# CHLRE_06g295450v5 Uncharacterized protein in Chlamydomonas reinhardtii

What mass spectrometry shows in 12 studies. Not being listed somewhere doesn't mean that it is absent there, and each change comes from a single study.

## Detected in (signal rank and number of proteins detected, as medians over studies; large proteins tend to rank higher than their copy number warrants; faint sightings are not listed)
cultured cells; no. 490 of 2600 (11 studies, middle half 400 to 620)

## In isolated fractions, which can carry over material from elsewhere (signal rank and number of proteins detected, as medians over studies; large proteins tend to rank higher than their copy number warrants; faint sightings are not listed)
cultured cells, thylakoids; no. 640 of 2200 (1 study)

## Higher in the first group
very low CO2 (24 h) vs high CO2, in wild type — Chlamydomonas reinhardtii CC-4349 cells grown photoautotrophically — 2× (n=6)
very low CO2 (24 h) vs high CO2, in CP12 deletion mutant — Chlamydomonas reinhardtii CC-4349 cells grown photoautotrophically — 1.9× (n=6)